**Protein BCCIP homolog (At2g44510) in Arabidopsis thaliana [O64885]**

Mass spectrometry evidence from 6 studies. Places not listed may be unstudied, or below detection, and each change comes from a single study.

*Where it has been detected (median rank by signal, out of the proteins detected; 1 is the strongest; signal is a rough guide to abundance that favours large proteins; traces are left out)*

• mature pollen  #1600 of 3700 (1 study)
• seedling  #2800 of 5000 (2 studies, 2000 to 3600)
• whole plant  #5200 of 8500 (2 studies, 4300 to 6000)

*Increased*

• lon1-1 mutant vs wild type Col-0 — 8-day-old dark-grown seedlings of Arabidopsis thaliana — 1.6× (n=3)

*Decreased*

• nitrogen starvation vs control with nitrogen — Arabidopsis thaliana Col-0 plants — 1.6× (n=4)
• nitrogen starvation vs control with nitrogen, in atg5 knockout — Arabidopsis thaliana plants — quantified only in atg5 control (n=4)
• nitrogen starvation vs control with nitrogen, in atg8 nine-gene mutant — Arabidopsis thaliana plants — quantified only in atg8 control (n=4)